# Sus scrofa PDCD6 (Programmed cell death 6) [A0A287AKU6]

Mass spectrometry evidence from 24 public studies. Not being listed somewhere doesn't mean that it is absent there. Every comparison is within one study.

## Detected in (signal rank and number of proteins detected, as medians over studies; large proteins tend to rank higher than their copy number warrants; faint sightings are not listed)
• artery | no. 460 of 2100 (1 study)
• pancreatic ductal organoids | no. 920 of 8300 (1 study)
• IPEC-J2 cells (Sus scrofa with Salmonella enterica) | no. 560 of 2100 (1 study)
• lung | no. 860 of 4600 (1 study)
• breast | no. 680 of 2200 (1 study)
• pancreas | no. 1200 of 6500 (2 studies, 1100 to 1200)
• IPEC-J2 cells | no. 680 of 2000 (1 study)
• lung | no. 990 of 4200 (2 studies, 750 to 1200)
• vocal fold | no. 630 of 1600 (1 study)
• lung lower lobe | no. 1000 of 3200 (1 study)
• lung upper lobe | no. 1000 of 2900 (1 study)
• duodenum | no. 1100 of 3500 (1 study)
• endometrium | no. 1400 of 5100 (1 study)
• cecum | no. 1200 of 3500 (1 study)
• airway leukocytes | no. 1000 of 2400 (1 study)
• jejunum | no. 1200 of 3500 (1 study)
• liver | no. 1300 of 3700 (2 studies, 1100 to 1500)
• sperm | no. 870 of 1700 (1 study)
• caudate nucleus | no. 1500 of 5100 (1 study)
• ileum | no. 1400 of 3300 (1 study)
• anterior pituitary cells | no. 2000 of 6400 (1 study)
• stomach pylorus | no. 1400 of 3000 (1 study)
• longissimus dorsi muscle | no. 1800 of 5100 (1 study)
• sperm | no. 1200 of 1800 (1 study)
• skeletal muscle | no. 1600 of 3000 (1 study)
• cerebral cortex | no. 2000 of 4600 (1 study)
• proximal colon | no. 1800 of 3500 (1 study)
• stomach fundus | no. 1600 of 2400 (1 study)
• kidney | no. 2200 of 3300 (1 study)
• pituitary gland | no. 3300 of 6400 (1 study)

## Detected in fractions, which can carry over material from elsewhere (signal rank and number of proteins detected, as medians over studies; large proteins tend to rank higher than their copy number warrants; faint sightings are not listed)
• seminal plasma, extracellular vesicles | no. 200 of 1700 (2 studies, 140 to 260)
• artery, decellularized extracellular matrix | no. 620 of 2400 (1 study)

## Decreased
• 6 months vs 0 months old, large-body Lijiang pigs [longissimus dorsi muscle of large-body Lijiang pigs]: 1.9-fold (n=3)